Ovis aries AHCY (Adenosylhomocysteinase)

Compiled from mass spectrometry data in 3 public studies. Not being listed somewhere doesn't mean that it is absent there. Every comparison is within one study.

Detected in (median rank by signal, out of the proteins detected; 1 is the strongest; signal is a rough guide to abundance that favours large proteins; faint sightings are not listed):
liver | #74 of 4800 (1 study)
lymphatic muscle cells | #210 of 770 (1 study)
sperm | #200 of 580 (1 study)